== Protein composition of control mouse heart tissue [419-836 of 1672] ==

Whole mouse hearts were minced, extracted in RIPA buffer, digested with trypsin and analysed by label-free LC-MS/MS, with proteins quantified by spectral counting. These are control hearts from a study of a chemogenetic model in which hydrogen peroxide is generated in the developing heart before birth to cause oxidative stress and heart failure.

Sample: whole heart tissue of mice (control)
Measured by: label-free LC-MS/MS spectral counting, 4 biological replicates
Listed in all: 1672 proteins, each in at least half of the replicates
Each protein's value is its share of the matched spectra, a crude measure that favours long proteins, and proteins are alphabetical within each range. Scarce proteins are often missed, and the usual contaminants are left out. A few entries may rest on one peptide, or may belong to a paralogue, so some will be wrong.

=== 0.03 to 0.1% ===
Cytoplasmic aconitate hydratase (Aco1); Actin-related protein 2 (Actr2); Alpha-adducin (Add1); Adenylosuccinate lyase (Adsl); Adenosylhomocysteinase (Ahcy); Aminoacyl tRNA synthase complex-interacting multifunctional protein 1 (Aimp1); GTP:AMP phosphotransferase AK3, mitochondrial (Ak3); Delta-1-pyrroline-5-carboxylate synthase (Aldh18a1); Methylmalonate-semialdehyde/malonate-semialdehyde dehydrogenase [acylating], mitochondrial (Aldh6a1); Apolipoprotein A-I (Apoa1); V-type proton ATPase catalytic subunit A (Atp6v1a); Carbonic anhydrase 2 (Ca2); calcium/calmodulin-dependent protein kinase (Camk2d); Caprin-1 (Caprin1); T-complex protein 1 subunit eta (Cct7); Hsp90 co-chaperone Cdc37 (Cdc37); Chloride intracellular channel protein 4 (Clic4); Catechol O-methyltransferase (Comt); Cytochrome c oxidase subunit 5B, mitochondrial (Cox5b); Carnitine O-acetyltransferase (Crat).
CTP synthase 1 (Ctps1); m7GpppX diphosphatase (Dcps); Dynactin subunit 2 (Dctn2); DNA damage-binding protein 1 (Ddb1); Probable ATP-dependent RNA helicase DDX6 (Ddx6); ATP-dependent RNA helicase DHX15 (Dhx15); RNA helicase (Dhx9); Dihydrolipoyl dehydrogenase, mitochondrial (Dld); Delta(3,5)-Delta(2,4)-dienoyl-CoA isomerase, mitochondrial (Ech1); Enoyl-CoA delta isomerase 1, mitochondrial (Eci1); Elongation factor 1-delta (Eef1d); EH domain-containing protein 1 (Ehd1); Eukaryotic translation initiation factor 2 subunit 1 (Eif2s1); Eukaryotic translation initiation factor 3 subunit B (Eif3b); Eukaryotic translation initiation factor 3 subunit C (Eif3c); Eukaryotic translation initiation factor 4 gamma 2 (Eif4g2); Bifunctional epoxide hydrolase 2 (Ephx2); S-formylglutathione hydrolase (Esd); Fatty acid-binding protein, adipocyte (Fabp4); Mitochondrial fission 1 protein (Fis1).
Neutral alpha-glucosidase AB (Ganab); Glutamine amidotransferase-like class 1 domain-containing protein 3, mitochondrial (Gatd3); Rab GDP dissociation inhibitor alpha (Gdi1); Glutamate dehydrogenase 1, mitochondrial (Glud1); GMP reductase 1 (Gmpr); Glutathione S-transferase P 1 (Gstp1); Histone H2B type 1-F/J/L (H2bc7); Heterogeneous nuclear ribonucleoprotein U (Hnrnpu); Heat shock protein beta-2 (Hspb2); Isocitrate dehydrogenase [NAD] subunit alpha, mitochondrial (Idh3a); Importin-7 (Ipo7); Isochorismatase domain-containing protein 1 (Isoc1); Integrin beta-1 (Itgb1); Junctophilin-2 (Jph2); Laminin subunit gamma-1 (Lamc1); Leucine--tRNA ligase, cytoplasmic (Lars1); Leucyl-cystinyl aminopeptidase (Lnpep); Cell surface glycoprotein MUC18 (Mcam); Small ribosomal subunit protein mS31 (Mrps31); C-1-tetrahydrofolate synthase, cytoplasmic (Mthfd1).
Myosin light chain kinase 3 (Mylk3); Unconventional myosin-XVIIIa (Myo18a); Nuclear autoantigenic sperm protein (Nasp); NADH dehydrogenase [ubiquinone] 1 beta subcomplex subunit 11, mitochondrial (Ndufb11); NADH dehydrogenase [ubiquinone] iron-sulfur protein 3, mitochondrial (Ndufs3); Nexilin (Nexn); Nucleoside diphosphate kinase A (Nme1); Non-POU domain-containing octamer-binding protein (Nono); Dynamin-like GTPase OPA1, mitochondrial (Opa1); Proliferation-associated protein 2G4 (Pa2g4); Platelet-activating factor acetylhydrolase IB subunit beta (Pafah1b1); PALM2-AKAP2 fusion protein (Pakap); Proliferating cell nuclear antigen (Pcna); PDZ and LIM domain protein 5 (Pdlim5); 6-phosphogluconate dehydrogenase, decarboxylating (Pgd); 6-phosphogluconolactonase (Pgls); Prohibitin 1 (Phb1); Peptidyl-prolyl cis-trans isomerase B (Ppib); Peptidyl-prolyl cis-trans isomerase C (Ppic); Peroxiredoxin-1 (Prdx1).
Prolyl endopeptidase (Prep); cAMP-dependent protein kinase catalytic subunit alpha (Prkaca); 26S proteasome regulatory subunit 6B (Psmc4); Prostacyclin synthase (Ptgis); Poly(U)-binding-splicing factor PUF60 (Puf60); Ras-related protein Rab-2A (Rab2a); Ras-related protein Rab-7a (Rab7a); Small ribosomal subunit protein RACK1 (Rack1); Ribonuclease inhibitor (Rnh1); Large ribosomal subunit protein uL11 (Rpl12); Large ribosomal subunit protein uL22 (Rpl17); Large ribosomal subunit protein uL30 (Rpl7); Large ribosomal subunit protein P2 (Rplp2); Serine--tRNA ligase, cytoplasmic (Sars1); Succinate dehydrogenase [ubiquinone] iron-sulfur subunit, mitochondrial (Sdhb); Protein transport protein Sec31A (Sec31a); Septin-6 (Septin6); Alpha-1-antitrypsin 1-1 (Serpina1a); Protein SET (Set); Mitochondrial 2-oxoglutarate/malate carrier protein (Slc25a11).
SWI/SNF complex subunit SMARCC2 (Smarcc2); Stress-induced-phosphoprotein 1 (Stip1); Stomatin-like protein 2, mitochondrial (Stoml2); Thimet oligopeptidase (Thop1); Translationally-controlled tumor protein (Tpt1); Tripartite motif-containing 55 (Trim55); Tubulin beta-2B chain (Tubb2b); Ubiquitin-conjugating enzyme E2 L3 (Ube2l3); Ubiquitin-conjugating enzyme E2 N (Ube2n); UDP-glucose:glycoprotein glucosyltransferase 1 (Uggt1); Ubiquitin carboxyl-terminal hydrolase 28 (Usp28).

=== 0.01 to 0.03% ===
Alanine--tRNA ligase, cytoplasmic (Aars1); 4-aminobutyrate aminotransferase, mitochondrial (Abat); ATP-binding cassette sub-family E member 1 (Abce1); 3-ketoacyl-CoA thiolase B, peroxisomal (Acaa1b); Acetyl-CoA carboxylase 2 (Acacb); Complex I assembly factor ACAD9, mitochondrial (Acad9); Short/branched chain specific acyl-CoA dehydrogenase, mitochondrial (Acadsb); ATP-citrate synthase (Acly); Acyl-coenzyme A thioesterase 13 (Acot13); Alpha-centractin (Actr1a); Gamma-adducin (Add3); Alcohol dehydrogenase class-3 (Adh5); Hydroxyacid-oxoacid transhydrogenase, mitochondrial (Adhfe1); Inactive ADP-ribosyltransferase ARH2 (Adprhl1); Glycogen debranching enzyme (Agl); Activator of 90 kDa heat shock protein ATPase homolog 1 (Ahsa1); Adenylate kinase 2, mitochondrial (Ak2); Aldo-keto reductase family 1 member B1 (Akr1b1); Delta-1-pyrroline-5-carboxylate dehydrogenase, mitochondrial (Aldh4a1); Ankyrin-2 (Ank2); Ankyrin-3 (Ank3); Acidic leucine-rich nuclear phosphoprotein 32 family member E (Anp32e); Annexin A1 (Anxa1); AP-2 complex subunit alpha-1 (Ap2a1); AP-2 complex subunit alpha-2 (Ap2a2).
DNA repair nuclease/redox regulator APEX1 (Apex1); Apoptosis inhibitor 5 (Api5); Apolipoprotein B-100 (Apob); Apolipoprotein E (Apoe); MICOS complex subunit Mic27 (Apool); ADP-ribosylation factor 1 (Arf1); Rho GDP-dissociation inhibitor 2 (Arhgdib); ADP-ribosylation factor-like protein 3 (Arl3); PRA1 family protein 3 (Arl6ip5); Actin-related protein 2/3 complex subunit 1A (Arpc1a); Aspartyl/asparaginyl beta-hydroxylase (Asph); ATPase family AAA domain-containing protein 3A (Atad3a); Plasma membrane calcium-transporting ATPase 1 (Atp2b1); ATP synthase F(0) complex subunit g, mitochondrial (Atp5mg); V-type proton ATPase subunit H (Atp6v1h); Large proline-rich protein BAG6 (Bag6); Transcription factor BTF3 (Btf3); Transcription factor BTF3 homolog 4 (Btf3l4); Mitotic checkpoint protein BUB3 (Bub3); Calcyclin-binding protein (Cacybp); Multifunctional protein CAD (Cad); F-actin-capping protein subunit alpha-1 (Capza1); F-actin-capping protein subunit alpha-2 (Capza2); Calsequestrin-2 (Casq2); Catalase (Cat).
Carbonyl reductase [NADPH] 1 (Cbr1); Chromobox protein homolog 3 (Cbx3); Coiled-coil domain-containing protein 141 (Ccdc141); Coiled-coil domain-containing protein 22 (Ccdc22); Cell division control protein 42 homolog (Cdc42); Cell division cycle 5-like protein (Cdc5l); Cyclin-dependent kinase 1 (Cdk1); Anamorsin (Ciapin1); CDGSH iron-sulfur domain-containing protein 1 (Cisd1); Calponin-3 (Cnn3); Coatomer subunit epsilon (Cope); COP9 signalosome complex subunit 4 (Cops4); COP9 signalosome complex subunit 5 (Cops5); COP9 signalosome complex subunit 8 (Cops8); Heme A synthase COX15 (Cox15); Cytochrome c oxidase subunit 6B1 (Cox6b1); Adapter molecule crk (Crk); Crk-like protein (Crkl); Chondroitin sulfate proteoglycan 4 (Cspg4); Cathepsin D (Ctsd); Dystroglycan 1 (Dag1); Small ribosomal subunit protein mS29 (Dap3); Aspartate--tRNA ligase, cytoplasmic (Dars1); Drebrin-like protein (Dbnl); Putative hydrolase DDAH2 (Ddah2).
Aromatic-L-amino-acid decarboxylase (Ddc); Dolichyl-diphosphooligosaccharide--protein glycosyltransferase 48 kDa subunit (Ddost); Spliceosome RNA helicase Ddx39b (Ddx39b); ATP-dependent RNA helicase DDX3X (Ddx3x); ATP-dependent RNA helicase DDX3Y (Ddx3y); Probable ATP-dependent RNA helicase DDX5 (Ddx5); 2,4-dienoyl-CoA reductase [(3E)-enoyl-CoA-producing], mitochondrial (Decr1); DnaJ homolog subfamily A member 2 (Dnaja2); dynamin GTPase (Dnm2); Protein dpy-30 homolog (Dpy30); Desmoplakin (Dsp); Enoyl-CoA hydratase, mitochondrial (Echs1); Enhancer of mRNA-decapping protein 4 (Edc4); Early endosome antigen 1 (Eea1); Elongation factor 1-beta (Eef1b); 116 kDa U5 small nuclear ribonucleoprotein component (Eftud2); EH domain-binding protein 1-like protein 1 (Ehbp1l1); Eukaryotic translation initiation factor 2 subunit 2 (Eif2s2); Eukaryotic translation initiation factor 2 subunit 3, Y-linked (Eif2s3y); Eukaryotic translation initiation factor 3 subunit E (Eif3e); RNA helicase (Eif4a3l2); Eukaryotic translation initiation factor 5 (Eif5); Eukaryotic translation initiation factor 5A-1 (Eif5a); Band 4.1-like protein 2 (Epb41l2); Band 4.1-like protein 3 (Epb41l3).
Epidermal growth factor receptor substrate 15-like 1 (Eps15l1); Electron transfer flavoprotein-ubiquinone oxidoreductase, mitochondrial (Etfdh); Filamin-binding LIM protein 1 (Fblim1); Peptidyl-prolyl cis-trans isomerase FKBP3 (Fkbp3); Protein farnesyltransferase/geranylgeranyltransferase type-1 subunit alpha (Fnta); Far upstream element-binding protein 1 (Fubp1); RNA-binding protein FXR1 (Fxr1); Glycine--tRNA ligase (Gars1); 1,4-alpha-glucan-branching enzyme (Gbe1); ATPase GET3 (Get3); Elongation factor G, mitochondrial (Gfm1); Glutaredoxin-3 (Glrx3); Glycerol-3-phosphate dehydrogenase, mitochondrial (Gpd2); Glutathione peroxidase 1 (Gpx1); GrpE protein homolog 1, mitochondrial (Grpel1); G-rich sequence factor 1 (Grsf1); Glutathione S-transferase Mu 1 (Gstm1); General transcription factor II-I (Gtf2i); Histone H1.4 (H1-4); Histone H2A type 1-B (H2ac4); Histone H4 (H4c1); Hepatoma-derived growth factor (Hdgf); Haloacid dehalogenase-like hydrolase domain-containing protein 2 (Hdhd2); Adenosine 5'-monophosphoramidase HINT1 (Hint1); Hexokinase-2 (Hk2).
Porphobilinogen deaminase (Hmbs); Heterogeneous nuclear ribonucleoprotein A3 (Hnrnpa3); Heterogeneous nuclear ribonucleoprotein A/B (Hnrnpab); Heterogeneous nuclear ribonucleoprotein D0 (Hnrnpd); Heterogeneous nuclear ribonucleoprotein L-like (Hnrnpll); Hypoxanthine-guanine phosphoribosyltransferase (Hprt1); Isoleucine--tRNA ligase, cytoplasmic (Iars1); Isocitrate dehydrogenase [NADP] cytoplasmic (Idh1); Insulin-like growth factor 2 mRNA-binding protein 3 (Igf2bp3); Interleukin enhancer-binding factor 2 (Ilf2); Scaffold protein ILK (Ilk); Importin-9 (Ipo9); Integrin beta-1-binding protein 2 (Itgb1bp2); KN motif and ankyrin repeat domain-containing protein 2 (Kank2); Lysine--tRNA ligase (Kars1); Alpha-ketoglutarate dehydrogenase component 4 (Kgd4); KH domain-containing, RNA-binding, signal transduction-associated protein 1 (Khdrbs1); Kelch-like protein 41 (Klhl41); Kininogen-1 (Kng1); Importin subunit alpha-4 (Kpna3); Importin subunit alpha-7 (Kpna6); Probable leucine--tRNA ligase, mitochondrial (Lars2); Protein ERGIC-53 (Lman1); LIM domain only 7 (Lmo7); Lipoma-preferred partner homolog (Lpp).
Leucine-rich repeat-containing protein 59 (Lrrc59); MAGE family member D2 (Maged2); Mitogen-activated protein kinase 1 (Mapk1); Methylcrotonoyl-CoA carboxylase subunit alpha, mitochondrial (Mccc1); DNA replication licensing factor MCM5 (Mcm5); DNA replication licensing factor MCM7 (Mcm7); Magnesium-dependent phosphatase 1 (Mdp1); Mitofusin-2 (Mfn2); Mitochondrial pyruvate carrier 2 (Mpc2); Mannose-6-phosphate isomerase (Mpi); Large ribosomal subunit protein uL23m (Mrpl23); Large ribosomal subunit protein mL44 (Mrpl44); S-methyl-5'-thioadenosine phosphorylase (Mtap); Mitochondrial carrier homolog 2 (Mtch2); NADH-ubiquinone oxidoreductase chain 1 (Mtnd1); Myosin-4 (Myh4); Myosin regulatory light chain 12B (Myl12b); Unconventional myosin-Ic (Myo1c); Alpha-soluble NSF attachment protein (Napa); Asparagine--tRNA ligase, cytoplasmic (Nars1); Neural cell adhesion molecule 1 (Ncam1); NADH dehydrogenase [ubiquinone] 1 alpha subcomplex subunit 12 (Ndufa12); NADH dehydrogenase [ubiquinone] 1 alpha subcomplex subunit 3 (Ndufa3); NADH dehydrogenase [ubiquinone] 1 alpha subcomplex subunit 5 (Ndufa5); NADH dehydrogenase [ubiquinone] 1 alpha subcomplex subunit 6 (Ndufa6).
NADH dehydrogenase [ubiquinone] 1 alpha subcomplex subunit 8 (Ndufa8); NADH dehydrogenase [ubiquinone] 1 beta subcomplex subunit 6 (Ndufb6); NADH dehydrogenase [ubiquinone] 1 beta subcomplex subunit 8, mitochondrial (Ndufb8); NADH dehydrogenase [ubiquinone] 1 beta subcomplex subunit 9 (Ndufb9); NADH dehydrogenase [ubiquinone] iron-sulfur protein 7, mitochondrial (Ndufs7); Protein Niban 1 (Niban1); Protein NipSnap homolog 2 (Nipsnap2); Nucleoside diphosphate kinase B (Nme2); Nuclear receptor subfamily 1 group D member 2 (Nr1d2); Nucleobindin-1 (Nucb1); Nuclear migration protein nudC (Nudc); Nucleoporin 205 (Nup205); OCIA domain-containing protein 1 (Ociad1); Obg-like ATPase 1 (Ola1); 5-oxoprolinase (Oplah); Oxysterol-binding protein 1 (Osbp); Oxysterol-binding protein-related protein 8 (Osbpl8); Ubiquitin thioesterase OTUB1 (Otub1); Bifunctional phosphoribosylaminoimidazole carboxylase/phosphoribosylaminoimidazole succinocarboxamide synthetase (Paics); Serine/threonine-protein kinase PAK 2 (Pak2); Peptidyl-glycine alpha-amidating monooxygenase (Pam); protein deglycase (Park7); Alpha-parvin (Parva); Pyruvate carboxylase, mitochondrial (Pc); [Pyruvate dehydrogenase (acetyl-transferring)] kinase isozyme 1, mitochondrial (Pdk1).
[Pyruvate dehydrogenase (acetyl-transferring)] kinase isozyme 2, mitochondrial (Pdk2); Peroxisomal biogenesis factor 19 (Pex19); Prefoldin subunit 5 (Pfdn5); Membrane-associated progesterone receptor component 1 (Pgrmc1); Phospholipase A-2-activating protein (Plaa); Plexin-B2 (Plxnb2); Popeye domain-containing protein 1 (Popdc1); Protein phosphatase 1 regulatory subunit 12A (Ppp1r12a); Protein phosphatase 1 regulatory subunit 1B (Ppp1r1b); Protein phosphatase 1 regulatory subunit 7 (Ppp1r7); Serine/threonine-protein phosphatase 4 regulatory subunit 1 (Ppp4r1); Serine/threonine-protein phosphatase 6 regulatory subunit 3 (Ppp6r3); Papillary Renal Cell carcinoma (Translocation-associated) (Prcc); Thioredoxin-dependent peroxide reductase, mitochondrial (Prdx3); Glucosidase 2 subunit beta (Prkcsh); Protein arginine N-methyltransferase 5 (Prmt5); U4/U6 small nuclear ribonucleoprotein Prp31 (Prpf31); Proteasome subunit alpha type-1 (Psma1); Proteasome subunit beta type-2 (Psmb2); Proteasome subunit beta type-4 (Psmb4); Proteasome subunit beta type-5 (Psmb5); 26S proteasome non-ATPase regulatory subunit 11 (Psmd11); 26S proteasome non-ATPase regulatory subunit 13 (Psmd13); 26S proteasome non-ATPase regulatory subunit 3 (Psmd3); Proteasome activator complex subunit 2 (Psme2).
Small ribosomal subunit protein mS39 (Ptcd3); Prostaglandin E synthase 2 (Ptges2); Serine/threonine-protein phosphatase 2A activator (Ptpa); Apoptosis-associated speck-like protein containing a CARD (Pycard); Glutamine--tRNA ligase (Qars1); Ras-related protein Rab-11B (Rab11b); Ras-related protein Rab-14 (Rab14); Ras-related protein Rab-1A (Rab1a); Ras-related protein Rab-1B (Rab1b); Ras-related protein Rab-21 (Rab21); Ran GTPase-activating protein 1 (Rangap1); Reticulocalbin-1 (Rcn1); CapZ-interacting protein (Rcsd1); E3 ubiquitin-protein ligase RNF213 (Rnf213); Large ribosomal subunit protein eL18 (Rpl18); Large ribosomal subunit protein eL19 (Rpl19); Large ribosomal subunit protein eL21 (Rpl21); Large ribosomal subunit protein uL3 (Rpl3); Large ribosomal subunit protein eL8 (Rpl7a); Large ribosomal subunit protein uL6 (Rpl9); Small ribosomal subunit protein uS11 (Rps14); Small ribosomal subunit protein uS9 (Rps16); Small ribosomal subunit protein uS13 (Rps18); Small ribosomal subunit protein eS19 (Rps19); Small ribosomal subunit protein eS26 (Rps26).
Small ribosomal subunit protein eS1 (Rps3a); Small ribosomal subunit protein eS6 (Rps6); RNA-splicing ligase RtcB homolog (Rtcb); RuvB-like 1 (Ruvbl1); Ryanodine receptor 3 (Ryr3); Sorting and assembly machinery component 50 homolog (Samm50); Sec1 family domain-containing protein 1 (Scfd1); Vesicle-trafficking protein SEC22b (Sec22b); Protein transport protein Sec23A (Sec23a); SERPINE1 mRNA-binding protein 1 (Serbp1); Alpha-1-antitrypsin 1-5 (Serpina1e); Splicing factor 3A subunit 3 (Sf3a3); Sideroflexin-3 (Sfxn3); S-phase kinase-associated protein 1 (Skp1); Electrogenic aspartate/glutamate antiporter SLC25A13, mitochondrial (Slc25a13); ADP/ATP translocase 2 (Slc25a5); Band 3 anion transport protein (Slc4a1); Solute carrier organic anion transporter family member 2A1 (Slco2a1); Sarcolemmal membrane-associated protein (Slmap); Structural maintenance of chromosomes protein 3 (Smc3); U5 small nuclear ribonucleoprotein 200 kDa helicase (Snrnp200); Sepiapterin reductase (Spr); Spectrin beta chain, erythrocytic (Sptb); Serine/arginine repetitive matrix protein 2 (Srrm2); Hsc70-interacting protein (St13).
Signal transducer and activator of transcription 3 (Stat3); Starch-binding domain-containing protein 1 (Stbd1); Serine-threonine kinase receptor-associated protein (Strap); Striatin (Strn); Succinate--CoA ligase [ADP/GDP-forming] subunit alpha, mitochondrial (Suclg1); Supervillin (Svil); FAST kinase domain-containing protein 4 (Tbrg4); Transferrin receptor protein 1 (Tfrc); Mitochondrial import inner membrane translocase subunit TIM44 (Timm44); Mitochondrial import inner membrane translocase subunit TIM50 (Timm50); TIP41-like protein (Tiprl); Transmembrane emp24 domain-containing protein 10 (Tmed10); Thioredoxin-related transmembrane protein 4 (Tmx4); Target of Myb1 membrane trafficking protein (Tom1); Tumor protein D54 (Tpd52l2); Nucleoprotein TPR (Tpr); Tubulin beta-6 chain (Tubb6); Beta-taxilin (Txlnb); Thioredoxin-like protein 1 (Txnl1); E3 ubiquitin-protein ligase UBR4 (Ubr4); UBX domain-containing protein 1 (Ubxn1); Ubiquitin carboxyl-terminal hydrolase 13 (Usp13); Ubiquitin carboxyl-terminal hydrolase 47 (Usp47); Vesicle-associated membrane protein 3 (Vamp3); Vesicle-associated membrane protein-associated protein B (Vapb).
Valine--tRNA ligase (Vars1); Synaptic vesicle membrane protein VAT-1 homolog (Vat1); Vacuolar protein sorting-associated protein 35 (Vps35); Tryptophan--tRNA ligase, cytoplasmic (Wars1); Xaa-Pro aminopeptidase 1 (Xpnpep1); Exportin-7 (Xpo7); 14-3-3 protein gamma (Ywhag).